Title: Unconventional myosin-Id (MYO1D) in Canis lupus [A0A5S6D6F4]

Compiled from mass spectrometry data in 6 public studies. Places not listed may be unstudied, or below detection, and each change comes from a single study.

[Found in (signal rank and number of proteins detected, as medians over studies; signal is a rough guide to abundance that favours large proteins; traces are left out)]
  mammary tumor: no. 1000 of 2000 (1 study)
  endothelial colony-forming cells: no. 2300 of 7200 (1 study)

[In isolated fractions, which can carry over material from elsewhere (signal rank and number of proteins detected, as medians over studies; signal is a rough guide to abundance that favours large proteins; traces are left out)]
  MDCK cells, extracellular vesicles: no. 120 of 680 (2 studies, 27 to 210)
  ileum, mucus: no. 460 of 3100 (1 study)
  proximal colon, mucus: no. 500 of 3200 (1 study)
  distal colon, mucus: no. 560 of 3600 (1 study)
  cecum, mucus: no. 520 of 2700 (1 study)
  duodenum, mucus: no. 570 of 3300 (1 study)
  jejunum, mucus: no. 620 of 3500 (1 study)

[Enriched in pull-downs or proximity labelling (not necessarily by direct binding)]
  OSBP-TurboID vs wild-type cells without TurboID [streptavidin pull-downs from canine MDCK cells stably expressing OSBP-TurboID-HA vs streptavidin pull-downs from wild-type canine MDCK cells without TurboID]: 6.3-fold (n=3)